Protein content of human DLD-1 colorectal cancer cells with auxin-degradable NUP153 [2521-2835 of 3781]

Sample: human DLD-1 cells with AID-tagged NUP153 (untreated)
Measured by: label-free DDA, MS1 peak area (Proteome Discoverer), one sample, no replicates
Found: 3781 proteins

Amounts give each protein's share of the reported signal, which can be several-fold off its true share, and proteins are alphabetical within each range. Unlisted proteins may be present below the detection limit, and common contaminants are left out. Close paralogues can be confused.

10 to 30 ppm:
{"Gene": "AAGAB", "Description": "Alpha- and gamma-adaptin-binding protein p34"}
{"Gene": "ABHD12", "Description": "Lysophosphatidylserine lipase ABHD12"}
{"Gene": "ABRAXAS2", "Description": "BRISC complex subunit Abraxas 2"}
{"Gene": "ACBD3", "Description": "Golgi resident protein GCP60"}
{"Gene": "ACY1", "Description": "Aminoacylase-1"}
{"Gene": "ADGRG1", "Description": "Adhesion G-protein coupled receptor G1"}
{"Gene": "ADPGK", "Description": "ADP-dependent glucokinase"}
{"Gene": "AGFG1", "Description": "Arf-GAP domain and FG repeat-containing protein 1"}
{"Gene": "AGO2", "Description": "Protein argonaute-2"}
{"Gene": "AIP", "Description": "AH receptor-interacting protein"}
{"Gene": "AKT1S1", "Description": "Proline-rich AKT1 substrate 1"}
{"Gene": "ALDH4A1", "Description": "Delta-1-pyrroline-5-carboxylate dehydrogenase, mitochondrial"}
{"Gene": "ANAPC4", "Description": "Anaphase-promoting complex subunit 4"}
{"Gene": "ANLN", "Description": "Anillin"}
{"Gene": "ANXA9", "Description": "Annexin A9"}
{"Gene": "AP1M2", "Description": "AP-1 complex subunit mu-2"}
{"Gene": "AP3S1", "Description": "AP-3 complex subunit sigma-1"}
{"Gene": "ARHGEF2", "Description": "Rho guanine nucleotide exchange factor 2"}
{"Gene": "ARHGEF7", "Description": "Rho guanine nucleotide exchange factor 7"}
{"Gene": "ARRB1", "Description": "Beta-arrestin-1"}
{"Gene": "ASH2L", "Description": "Set1/Ash2 histone methyltransferase complex subunit ASH2"}
{"Gene": "ATG3", "Description": "Ubiquitin-like-conjugating enzyme ATG3"}
{"Gene": "ATXN2", "Description": "Ataxin-2"}
{"Gene": "B4GALT1", "Description": "Beta-1,4-galactosyltransferase 1"}
{"Gene": "BAD", "Description": "Bcl2-associated agonist of cell death"}
{"Gene": "BCAR1", "Description": "Breast cancer anti-estrogen resistance protein 1"}
{"Gene": "BCKDHA", "Description": "2-oxoisovalerate dehydrogenase subunit alpha, mitochondrial"}
{"Gene": "BCKDHB", "Description": "2-oxoisovalerate dehydrogenase subunit beta, mitochondrial"}
{"Gene": "BIRC6", "Description": "Dual E2 ubiquitin-conjugating enzyme/E3 ubiquitin-protein ligase BIRC6"}
{"Gene": "BRCC3", "Description": "Lys-63-specific deubiquitinase BRCC36"}
{"Gene": "BRD2", "Description": "Bromodomain-containing protein 2"}
{"Gene": "CANT1", "Description": "Soluble calcium-activated nucleotidase 1"}
{"Gene": "CCDC50", "Description": "Coiled-coil domain-containing protein 50"}
{"Gene": "CD276", "Description": "CD276 antigen"}
{"Gene": "CDC16", "Description": "Cell division cycle protein 16 homolog"}
{"Gene": "CHCHD6", "Description": "MICOS complex subunit MIC25"}
{"Gene": "CHD3", "Description": "Chromodomain-helicase-DNA-binding protein 3"}
{"Gene": "CHID1", "Description": "Chitinase domain-containing protein 1"}
{"Gene": "CHMP6", "Description": "Charged multivesicular body protein 6"}
{"Gene": "CHRAC1", "Description": "Chromatin accessibility complex protein 1"}
{"Gene": "CKMT1A", "Description": "Creatine kinase U-type, mitochondrial"}
{"Gene": "CLPB", "Description": "Mitochondrial disaggregase"}
{"Gene": "CNOT2", "Description": "CCR4-NOT transcription complex subunit 2"}
{"Gene": "CNOT3", "Description": "CCR4-NOT transcription complex subunit 3"}
{"Gene": "COMMD3", "Description": "COMM domain-containing protein 3"}
{"Gene": "CORO7", "Description": "Coronin-7"}
{"Gene": "CPT1A", "Description": "Carnitine O-palmitoyltransferase 1, liver isoform"}
{"Gene": "CRYBG1", "Description": "Beta/gamma crystallin domain-containing protein 1"}
{"Gene": "CTSC", "Description": "Dipeptidyl peptidase 1"}
{"Gene": "CTSH", "Description": "Pro-cathepsin H"}
{"Gene": "DBR1", "Description": "Lariat debranching enzyme"}
{"Gene": "DCP1A", "Description": "mRNA-decapping enzyme 1A"}
{"Gene": "DCTN5", "Description": "Dynactin subunit 5"}
{"Gene": "DCTN6", "Description": "Dynactin subunit 6"}
{"Gene": "DDA1", "Description": "DET1- and DDB1-associated protein 1"}
{"Gene": "DDX3Y", "Description": "ATP-dependent RNA helicase DDX3Y"}
{"Gene": "DIMT1", "Description": "Dimethyladenosine transferase"}
{"Gene": "DRG2", "Description": "Developmentally-regulated GTP-binding protein 2"}
{"Gene": "ECE1", "Description": "Endothelin-converting enzyme 1"}
{"Gene": "ECI2", "Description": "Enoyl-CoA delta isomerase 2"}
{"Gene": "ENAH", "Description": "Protein enabled homolog"}
{"Gene": "ENO2", "Description": "Gamma-enolase"}
{"Gene": "EPB41", "Description": "Protein 4.1"}
{"Gene": "EPPK1", "Description": "Epiplakin"}
{"Gene": "EPS8L3", "Description": "Epidermal growth factor receptor kinase substrate 8-like protein 3"}
{"Gene": "ERAL1", "Description": "GTPase Era, mitochondrial"}
{"Gene": "ERAP2", "Description": "Endoplasmic reticulum aminopeptidase 2"}
{"Gene": "ESF1", "Description": "ESF1 homolog"}
{"Gene": "EXOC4", "Description": "Exocyst complex component 4"}
{"Gene": "EXOSC1", "Description": "Exosome complex component CSL4"}
{"Gene": "FADD", "Description": "FAS-associated death domain protein"}
{"Gene": "FAM91A1", "Description": "Protein FAM91A1"}
{"Gene": "FKBP15", "Description": "FK506-binding protein 15"}
{"Gene": "FOXA1", "Description": "Hepatocyte nuclear factor 3-alpha"}
{"Gene": "FXR2", "Description": "RNA-binding protein FXR2"}
{"Gene": "GALK1", "Description": "Galactokinase"}
{"Gene": "GAN", "Description": "Gigaxonin"}
{"Gene": "GAPVD1", "Description": "GTPase-activating protein and VPS9 domain-containing protein 1"}
{"Gene": "GBA1", "Description": "Lysosomal acid glucosylceramidase"}
{"Gene": "GFM2", "Description": "Ribosome-releasing factor 2, mitochondrial"}
{"Gene": "GOLPH3", "Description": "Golgi phosphoprotein 3"}
{"Gene": "GOSR1", "Description": "Golgi SNAP receptor complex member 1"}
{"Gene": "GPAT4", "Description": "Glycerol-3-phosphate acyltransferase 4"}
{"Gene": "GPC1", "Description": "Glypican-1"}
{"Gene": "GPX1", "Description": "Glutathione peroxidase 1"}
{"Gene": "GSTZ1", "Description": "Maleylacetoacetate isomerase"}
{"Gene": "GTF2A2", "Description": "Transcription initiation factor IIA subunit 2"}
{"Gene": "GTF2E1", "Description": "General transcription factor IIE subunit 1"}
{"Gene": "GTF2H1", "Description": "General transcription factor IIH subunit 1"}
{"Gene": "GTF3C2", "Description": "General transcription factor 3C polypeptide 2"}
{"Gene": "GTF3C3", "Description": "General transcription factor 3C polypeptide 3"}
{"Gene": "H2BC26", "Description": "Histone H2B type 3-B"}
{"Gene": "HDDC2", "Description": "5'-deoxynucleotidase HDDC2"}
{"Gene": "HELLS", "Description": "Lymphoid-specific helicase"}
{"Gene": "HIGD1A", "Description": "HIG1 domain family member 1A, mitochondrial"}
{"Gene": "HPF1", "Description": "Histone PARylation factor 1"}
{"Gene": "HSD17B8", "Description": "(3R)-3-hydroxyacyl-CoA dehydrogenase"}
{"Gene": "HSPA4L", "Description": "Heat shock 70 kDa protein 4L"}
{"Gene": "IMP4", "Description": "U3 small nucleolar ribonucleoprotein protein IMP4"}
{"Gene": "INTS14", "Description": "Integrator complex subunit 14"}
{"Gene": "IRF2BP1", "Description": "Interferon regulatory factor 2-binding protein 1"}
{"Gene": "JMJD6", "Description": "Bifunctional arginine demethylase and lysyl-hydroxylase JMJD6"}
{"Gene": "KDSR", "Description": "3-ketodihydrosphingosine reductase"}
{"Gene": "KGD4", "Description": "Alpha-ketoglutarate dehydrogenase component 4"}
{"Gene": "KIF2C", "Description": "Kinesin-like protein KIF2C"}
{"Gene": "KIFBP", "Description": "KIF-binding protein"}
{"Gene": "KRAS", "Description": "GTPase KRas"}
{"Gene": "KRI1", "Description": "Protein KRI1 homolog"}
{"Gene": "KRR1", "Description": "KRR1 small subunit processome component homolog"}
{"Gene": "LAMTOR2", "Description": "Ragulator complex protein LAMTOR2"}
{"Gene": "LMF2", "Description": "Lipase maturation factor 2"}
{"Gene": "LRCH4", "Description": "Leucine-rich repeat and calponin homology domain-containing protein 4"}
{"Gene": "LRSAM1", "Description": "E3 ubiquitin-protein ligase LRSAM1"}
{"Gene": "MAD1L1", "Description": "Mitotic spindle assembly checkpoint protein MAD1"}
{"Gene": "MBNL2", "Description": "Muscleblind-like protein 2"}
{"Gene": "MFSD10", "Description": "Major facilitator superfamily domain-containing protein 10"}
{"Gene": "MGME1", "Description": "Mitochondrial genome maintenance exonuclease 1"}
{"Gene": "MICALL2", "Description": "MICAL-like protein 2"}
{"Gene": "MICOS13", "Description": "MICOS complex subunit MIC13"}
{"Gene": "MMAB", "Description": "Corrinoid adenosyltransferase MMAB"}
{"Gene": "MNAT1", "Description": "CDK-activating kinase assembly factor MAT1"}
{"Gene": "MON2", "Description": "Protein MON2 homolog"}
{"Gene": "MRPL20", "Description": "Large ribosomal subunit protein bL20m"}
{"Gene": "MRPL28", "Description": "Large ribosomal subunit protein bL28m"}
{"Gene": "MRPL4", "Description": "Large ribosomal subunit protein uL4m"}
{"Gene": "MRPL49", "Description": "Large ribosomal subunit protein mL49"}
{"Gene": "MRPS18A", "Description": "Large ribosomal subunit protein mL66"}
{"Gene": "MRPS2", "Description": "Small ribosomal subunit protein uS2m"}
{"Gene": "MRPS23", "Description": "Small ribosomal subunit protein mS23"}
{"Gene": "MRPS26", "Description": "Small ribosomal subunit protein mS26"}
{"Gene": "MRPS34", "Description": "Small ribosomal subunit protein mS34"}
{"Gene": "MRRF", "Description": "Ribosome-recycling factor, mitochondrial"}
{"Gene": "MTARC1", "Description": "Mitochondrial amidoxime-reducing component 1"}
{"Gene": "MTIF2", "Description": "Translation initiation factor IF-2, mitochondrial"}
{"Gene": "MTPAP", "Description": "Poly(A) RNA polymerase, mitochondrial"}
{"Gene": "MVK", "Description": "Mevalonate kinase"}
{"Gene": "NBN", "Description": "Nibrin"}
{"Gene": "NDRG1", "Description": "Protein NDRG1"}
{"Gene": "NDUFAF7", "Description": "Protein arginine methyltransferase NDUFAF7, mitochondrial"}
{"Gene": "NDUFS7", "Description": "NADH dehydrogenase [ubiquinone] iron-sulfur protein 7, mitochondrial"}
{"Gene": "NELFCD", "Description": "Negative elongation factor C/D"}
{"Gene": "NELFE", "Description": "Negative elongation factor E"}
{"Gene": "NENF", "Description": "Neudesin"}
{"Gene": "NFS1", "Description": "Cysteine desulfurase"}
{"Gene": "NGDN", "Description": "Neuroguidin"}
{"Gene": "NLRP2", "Description": "NACHT, LRR and PYD domains-containing protein 2"}
{"Gene": "NME3", "Description": "Nucleoside diphosphate kinase 3"}
{"Gene": "NOB1", "Description": "RNA-binding protein NOB1"}
{"Gene": "NR2F2", "Description": "COUP transcription factor 2"}
{"Gene": "OGFOD1", "Description": "Prolyl 3-hydroxylase OGFOD1"}
{"Gene": "OGFR", "Description": "Opioid growth factor receptor"}
{"Gene": "OVCA2", "Description": "Esterase OVCA2"}
{"Gene": "PALS1", "Description": "Protein PALS1"}
{"Gene": "PANK4", "Description": "4'-phosphopantetheine phosphatase"}
{"Gene": "PARN", "Description": "Poly(A)-specific ribonuclease PARN"}
{"Gene": "PARP14", "Description": "Protein mono-ADP-ribosyltransferase PARP14"}
{"Gene": "PATJ", "Description": "InaD-like protein"}
{"Gene": "PC", "Description": "Pyruvate carboxylase, mitochondrial"}
{"Gene": "PDE4D", "Description": "3',5'-cyclic-AMP phosphodiesterase 4D"}
{"Gene": "PI4K2A", "Description": "Phosphatidylinositol 4-kinase type 2-alpha"}
{"Gene": "PIP4K2C", "Description": "Phosphatidylinositol 5-phosphate 4-kinase type-2 gamma"}
{"Gene": "PLCB3", "Description": "1-phosphatidylinositol 4,5-bisphosphate phosphodiesterase beta-3"}
{"Gene": "POGZ", "Description": "Pogo transposable element with ZNF domain"}
{"Gene": "POLD2", "Description": "DNA polymerase delta subunit 2"}
{"Gene": "POLR1B", "Description": "DNA-directed RNA polymerase I subunit RPA2"}
{"Gene": "POLR2D", "Description": "DNA-directed RNA polymerase II subunit RPB4"}
{"Gene": "PPAN", "Description": "Suppressor of SWI4 1 homolog"}
{"Gene": "PPFIA1", "Description": "Liprin-alpha-1"}
{"Gene": "PPIL2", "Description": "RING-type E3 ubiquitin-protein ligase PPIL2"}
{"Gene": "PPP1R10", "Description": "Serine/threonine-protein phosphatase 1 regulatory subunit 10"}
{"Gene": "PPP1R13L", "Description": "RelA-associated inhibitor"}
{"Gene": "PPP6R1", "Description": "Serine/threonine-protein phosphatase 6 regulatory subunit 1"}
{"Gene": "PRIM2", "Description": "DNA primase large subunit"}
{"Gene": "PRMT3", "Description": "Protein arginine N-methyltransferase 3"}
{"Gene": "PSMB8", "Description": "Proteasome subunit beta type-8"}
{"Gene": "PSME4", "Description": "Proteasome activator complex subunit 4"}
{"Gene": "PSMG3", "Description": "Proteasome assembly chaperone 3"}
{"Gene": "PURA", "Description": "Transcriptional activator protein Pur-alpha"}
{"Gene": "PYGL", "Description": "Glycogen phosphorylase, liver form"}
{"Gene": "PYURF", "Description": "Protein preY, mitochondrial"}
{"Gene": "RAB11B", "Description": "Ras-related protein Rab-11B"}
{"Gene": "RAB3B", "Description": "Ras-related protein Rab-3B"}
{"Gene": "RABEP2", "Description": "Rab GTPase-binding effector protein 2"}
{"Gene": "RAP1A", "Description": "Ras-related protein Rap-1A"}
{"Gene": "RAP1B", "Description": "Ras-related protein Rap-1b"}
{"Gene": "RELA", "Description": "Transcription factor p65"}
{"Gene": "RHOBTB3", "Description": "Rho-related BTB domain-containing protein 3"}
{"Gene": "RHOC", "Description": "Rho-related GTP-binding protein RhoC"}
{"Gene": "RNASEH2A", "Description": "Ribonuclease H2 subunit A"}
{"Gene": "RNASEH2B", "Description": "Ribonuclease H2 subunit B"}
{"Gene": "RNMT", "Description": "mRNA cap guanine-N(7) methyltransferase"}
{"Gene": "RPP30", "Description": "Ribonuclease P protein subunit p30"}
{"Gene": "RPP40", "Description": "Ribonuclease P protein subunit p40"}
{"Gene": "RRAS", "Description": "Ras-related protein R-Ras"}
{"Gene": "RRAS2", "Description": "Ras-related protein R-Ras2"}
{"Gene": "RRP8", "Description": "Ribosomal RNA-processing protein 8"}
{"Gene": "RTF1", "Description": "RNA polymerase-associated protein RTF1 homolog"}
{"Gene": "RTF2", "Description": "Replication termination factor 2"}
{"Gene": "RUNX2", "Description": "Runt-related transcription factor 2"}
{"Gene": "SAP30BP", "Description": "SAP30-binding protein"}
{"Gene": "SCOC", "Description": "Short coiled-coil protein"}
{"Gene": "SELENOI", "Description": "Ethanolaminephosphotransferase 1"}
{"Gene": "SETD7", "Description": "Histone-lysine N-methyltransferase SETD7"}
{"Gene": "SMARCB1", "Description": "SWI/SNF-related matrix-associated actin-dependent regulator of chromatin subfamily B member 1"}
{"Gene": "SMPD4", "Description": "Sphingomyelin phosphodiesterase 4"}
{"Gene": "SNX12", "Description": "Sorting nexin-12"}
{"Gene": "SNX27", "Description": "Sorting nexin-27"}
{"Gene": "SPOUT1", "Description": "28S rRNA (uridine-N(3))-methyltransferase"}
{"Gene": "SRBD1", "Description": "S1 RNA-binding domain-containing protein 1"}
{"Gene": "SSU72", "Description": "RNA polymerase II subunit A C-terminal domain phosphatase SSU72"}
{"Gene": "STAT6", "Description": "Signal transducer and activator of transcription 6"}
{"Gene": "STAU1", "Description": "Double-stranded RNA-binding protein Staufen homolog 1"}
{"Gene": "STBD1", "Description": "Starch-binding domain-containing protein 1"}
{"Gene": "STRN", "Description": "Striatin"}
{"Gene": "STX12", "Description": "Syntaxin-12"}
{"Gene": "SULT2B1", "Description": "Sulfotransferase 2B1"}
{"Gene": "SVIL", "Description": "Supervillin"}
{"Gene": "SWAP70", "Description": "Switch-associated protein 70"}
{"Gene": "SYAP1", "Description": "Synapse-associated protein 1"}
{"Gene": "SYTL2", "Description": "Synaptotagmin-like protein 2"}
{"Gene": "TAX1BP1", "Description": "Tax1-binding protein 1"}
{"Gene": "TBC1D15", "Description": "TBC1 domain family member 15"}
{"Gene": "TBC1D4", "Description": "TBC1 domain family member 4"}
{"Gene": "TERF2IP", "Description": "Telomeric repeat-binding factor 2-interacting protein 1"}
{"Gene": "TEX10", "Description": "Testis-expressed protein 10"}
{"Gene": "TEX264", "Description": "Testis-expressed protein 264"}
{"Gene": "THEM6", "Description": "Protein THEM6"}
{"Gene": "THNSL1", "Description": "Threonine synthase-like 1"}
{"Gene": "THOC7", "Description": "THO complex subunit 7"}
{"Gene": "TIMM10B", "Description": "Mitochondrial import inner membrane translocase subunit Tim10 B"}
{"Gene": "TIMM23", "Description": "Mitochondrial import inner membrane translocase subunit Tim23"}
{"Gene": "TM9SF4", "Description": "Transmembrane 9 superfamily member 4"}
{"Gene": "TMEM214", "Description": "Transmembrane protein 214"}
{"Gene": "TMEM245", "Description": "Transmembrane protein 245"}
{"Gene": "TMEM30A", "Description": "Cell cycle control protein 50A"}
{"Gene": "TMEM50A", "Description": "Transmembrane protein 50A"}
{"Gene": "TMUB1", "Description": "Transmembrane and ubiquitin-like domain-containing protein 1"}
{"Gene": "TMX4", "Description": "Thioredoxin-related transmembrane protein 4"}
{"Gene": "TOM1L1", "Description": "TOM1-like protein 1"}
{"Gene": "TOM1L2", "Description": "TOM1-like protein 2"}
{"Gene": "TP53I3", "Description": "Quinone oxidoreductase PIG3"}
{"Gene": "TRAM1", "Description": "Translocating chain-associated membrane protein 1"}
{"Gene": "TRIP10", "Description": "Cdc42-interacting protein 4"}
{"Gene": "TRIP13", "Description": "Pachytene checkpoint protein 2 homolog"}
{"Gene": "TSSC4", "Description": "U5 small nuclear ribonucleoprotein TSSC4"}
{"Gene": "TUBB2A", "Description": "Tubulin beta-2A chain"}
{"Gene": "TXNDC9", "Description": "Thioredoxin domain-containing protein 9"}
{"Gene": "TXNIP", "Description": "Thioredoxin-interacting protein"}
{"Gene": "UBAP2", "Description": "Ubiquitin-associated protein 2"}
{"Gene": "UBE3A", "Description": "Ubiquitin-protein ligase E3A"}
{"Gene": "UBE4A", "Description": "Ubiquitin conjugation factor E4 A"}
{"Gene": "UBL4A", "Description": "Ubiquitin-like protein 4A"}
{"Gene": "UQCC2", "Description": "Ubiquinol-cytochrome c reductase complex assembly factor 2"}
{"Gene": "URB2", "Description": "Unhealthy ribosome biogenesis protein 2 homolog"}
{"Gene": "USP8", "Description": "Ubiquitin carboxyl-terminal hydrolase 8"}
{"Gene": "UTP14A", "Description": "U3 small nucleolar RNA-associated protein 14 homolog A"}
{"Gene": "VAMP7", "Description": "Vesicle-associated membrane protein 7"}
{"Gene": "VAT1", "Description": "Synaptic vesicle membrane protein VAT-1 homolog"}
{"Gene": "VMP1", "Description": "Vacuole membrane protein 1"}
{"Gene": "VPS13C", "Description": "Intermembrane lipid transfer protein VPS13C"}
{"Gene": "VPS18", "Description": "Vacuolar protein sorting-associated protein 18 homolog"}
{"Gene": "VPS25", "Description": "Vacuolar protein-sorting-associated protein 25"}
{"Gene": "VRK1", "Description": "Serine/threonine-protein kinase VRK1"}
{"Gene": "VRK2", "Description": "Serine/threonine-protein kinase VRK2"}
{"Gene": "WASHC5", "Description": "WASH complex subunit 5"}
{"Gene": "WBP4", "Description": "WW domain-binding protein 4"}
{"Gene": "WDR74", "Description": "WD repeat-containing protein 74"}
{"Gene": "YIPF4", "Description": "Protein YIPF4"}
{"Gene": "YKT6", "Description": "Synaptobrevin homolog YKT6"}
{"Gene": "YTHDF3", "Description": "YTH domain-containing family protein 3"}
{"Gene": "YY1", "Description": "Transcriptional repressor protein YY1"}
{"Gene": "ZC3H11A", "Description": "Zinc finger CCCH domain-containing protein 11A"}
{"Gene": "ZC3H18", "Description": "Zinc finger CCCH domain-containing protein 18"}
{"Gene": "ZDHHC20", "Description": "Palmitoyltransferase ZDHHC20"}
{"Gene": "ZDHHC5", "Description": "Palmitoyltransferase ZDHHC5"}
{"Gene": "ZNF622", "Description": "Cytoplasmic 60S subunit biogenesis factor ZNF622"}
{"Gene": "ZNRD2", "Description": "Protein ZNRD2"}

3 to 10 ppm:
{"Gene name": "AARSD1", "Protein": "Alanyl-tRNA editing protein Aarsd1"}
{"Gene name": "AGPAT5", "Protein": "1-acyl-sn-glycerol-3-phosphate acyltransferase epsilon"}
{"Gene name": "ALDH1L1", "Protein": "Cytosolic 10-formyltetrahydrofolate dehydrogenase"}
{"Gene name": "ANKRD28", "Protein": "Serine/threonine-protein phosphatase 6 regulatory ankyrin repeat subunit A"}
{"Gene name": "ATP5F1E", "Protein": "ATP synthase F(1) complex subunit epsilon, mitochondrial"}
{"Gene name": "BTAF1", "Protein": "TATA-binding protein-associated factor 172"}
{"Gene name": "C17orf75", "Protein": "Protein Njmu-R1"}
{"Gene name": "CCDC86", "Protein": "Coiled-coil domain-containing protein 86"}
{"Gene name": "CCNH", "Protein": "Cyclin-H"}
{"Gene name": "CDKN2AIPNL", "Protein": "CDKN2AIP N-terminal-like protein"}
{"Gene name": "COG2", "Protein": "Conserved oligomeric Golgi complex subunit 2"}
{"Gene name": "CUSTOS", "Protein": "Protein CUSTOS"}
{"Gene name": "DIP2B", "Protein": "Disco-interacting protein 2 homolog B"}
{"Gene name": "DNAJC17", "Protein": "DnaJ homolog subfamily C member 17"}
{"Gene name": "GNG10", "Protein": "Guanine nucleotide-binding protein G(I)/G(S)/G(O) subunit gamma-10"}
{"Gene name": "LNPK", "Protein": "Endoplasmic reticulum junction formation protein lunapark"}
{"Gene name": "MRPS10", "Protein": "Small ribosomal subunit protein uS10m"}
{"Gene name": "MT2A", "Protein": "Metallothionein-2"}
{"Gene name": "NMRAL1", "Protein": "NmrA-like family domain-containing protein 1"}
{"Gene name": "NUP85", "Protein": "Nuclear pore complex protein Nup85"}
{"Gene name": "PDF", "Protein": "Peptide deformylase, mitochondrial"}
{"Gene name": "PROSER2", "Protein": "Proline and serine-rich protein 2"}
{"Gene name": "QRSL1", "Protein": "Glutamyl-tRNA(Gln) amidotransferase subunit A, mitochondrial"}
{"Gene name": "QTRT1", "Protein": "Queuine tRNA-ribosyltransferase catalytic subunit 1"}
{"Gene name": "SLK", "Protein": "STE20-like serine/threonine-protein kinase"}
{"Gene name": "SMNDC1", "Protein": "Survival of motor neuron-related-splicing factor 30"}
{"Gene name": "STAT2", "Protein": "Signal transducer and activator of transcription 2"}
{"Gene name": "SUN1", "Protein": "SUN domain-containing protein 1"}
{"Gene name": "TACC2", "Protein": "Transforming acidic coiled-coil-containing protein 2"}
{"Gene name": "THOC5", "Protein": "THO complex subunit 5"}
{"Gene name": "TMEM106B", "Protein": "Transmembrane protein 106B"}
{"Gene name": "TNNC1", "Protein": "Troponin C, slow skeletal and cardiac muscles"}
{"Gene name": "TYSND1", "Protein": "Peroxisomal leader peptide-processing protease"}
{"Gene name": "UACA", "Protein": "Uveal autoantigen with coiled-coil domains and ankyrin repeats"}
{"Gene name": "VTI1A", "Protein": "Vesicle transport through interaction with t-SNAREs homolog 1A"}
{"Gene name": "YTHDF1", "Protein": "YTH domain-containing family protein 1"}
{"Gene name": "ZC3H4", "Protein": "Zinc finger CCCH domain-containing protein 4"}
{"Gene name": "ZMYND8", "Protein": "MYND-type zinc finger-containing chromatin reader ZMYND8"}